GSH2 Glutathione synthetase, chloroplastic, Arabidopsis thaliana

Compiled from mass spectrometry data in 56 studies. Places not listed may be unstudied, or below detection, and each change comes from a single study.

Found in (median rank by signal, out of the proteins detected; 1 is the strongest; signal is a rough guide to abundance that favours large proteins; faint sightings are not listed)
- leaf epidermis (Arabidopsis thaliana with Fusarium graminearum)	no. 350 of 3600 (1 study)
- cell suspension culture	no. 420 of 4800 (1 study)
- leaf epidermis	no. 430 of 3700 (1 study)
- cultured cells	no. 620 of 3500 (3 studies, 600 to 2200)
- root	no. 910 of 5700 (6 studies, 740 to 1800)
- seedling (Arabidopsis thaliana with Actinacidiphila cocklensis)	no. 720 of 2400 (1 study)
- seedling (Arabidopsis thaliana with Actinacidiphila bryophytorum)	no. 760 of 2400 (1 study)
- leaf	no. 890 of 2600 (11 studies, middle half 780 to 1300)
- seedling	no. 1100 of 4200 (18 studies, middle half 740 to 1300)
- whole plant	no. 1300 of 4600 (5 studies, 430 to 3100)
- seed	no. 1800 of 7800 (1 study)
- shoot	no. 1400 of 4400 (5 studies, 550 to 2800)
- rosette	no. 1800 of 3800 (3 studies, 640 to 2300)
- embryo	no. 1300 of 1900 (1 study)
- dry seed	no. 1700 of 2800 (1 study)
- mature pollen	no. 2400 of 3700 (1 study)

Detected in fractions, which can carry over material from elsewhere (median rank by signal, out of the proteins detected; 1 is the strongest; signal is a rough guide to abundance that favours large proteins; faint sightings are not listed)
- hypocotyl, cytosol	no. 390 of 2900 (1 study)
- cell suspension culture, soluble fraction	no. 760 of 6000 (1 study)
- seed, polysomes	no. 1400 of 6400 (1 study)
- seed, monosomes	no. 1700 of 5900 (1 study)

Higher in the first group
- 48 h white light vs 0 h (etiolated), in whole seedlings of Arabidopsis thaliana Col-0 grown 3 days in the dark: 1.9x (n=3)
- 72 h white light vs 0 h (etiolated), in whole seedlings of Arabidopsis thaliana Col-0 grown 3 days in the dark: 2.3x (n=3)
- 96 h white light vs 0 h (etiolated), in whole seedlings of Arabidopsis thaliana Col-0 grown 3 days in the dark: 2.8x (n=3)
- bpg2-2 mutant vs wild type, in 3-day-old Arabidopsis thaliana seedlings: 2x (n=3)
- bpg2 mutant with heterozygous uS10c deletion vs wild type, in 3-day-old Arabidopsis thaliana seedlings: 1.9x (n=3)
- carbon starvation vs control with carbon, in atg8 nine-gene mutant, in Arabidopsis thaliana plants: 1.6x (n=4)

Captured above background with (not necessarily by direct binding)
- YFP-PAD4 pull-down vs YFP alone, in GFP-trap pull-downs from rosette leaves of Arabidopsis thaliana 6 h after Pf0-1 avrRps4 infiltration: quantified only in PAD4 WT (n=4)
- SAG101-YFP pull-down vs YFP alone, in GFP-trap pull-downs from rosette leaves of Arabidopsis thaliana 6 h after Pf0-1 avrRps4 infiltration: quantified only in SAG101 WT (n=4)
- SWP73A-YFP pull-down vs YFP-only control, in anti-GFP pull-downs from three-week-old Arabidopsis thaliana plants: 3x (n=6)
- SWP73B-YFP pull-down vs YFP-only control, in anti-GFP pull-downs from three-week-old Arabidopsis thaliana plants: 3.4x (n=6)